## Gbp1, Guanylate binding protein 1, Rattus norvegicus

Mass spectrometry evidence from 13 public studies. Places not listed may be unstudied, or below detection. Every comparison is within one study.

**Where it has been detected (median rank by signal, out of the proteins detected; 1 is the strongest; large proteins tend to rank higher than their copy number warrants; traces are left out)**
- left ventricle — #770 of 5400 (1 study)
- right atrium — #850 of 5700 (1 study)
- left atrium — #890 of 5600 (1 study)
- right ventricle — #980 of 5300 (1 study)
- heart — #1200 of 4400 (7 studies, 560 to 2000)
- heart left ventricle — #1400 of 3400 (3 studies, 1300 to 2000)
- cardiomyocytes — #2400 of 5500 (1 study)

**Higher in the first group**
- neonatal rat ventricular myocytes in culture | Tbx18 transduction vs GFP transduction | 2.7x (n=5)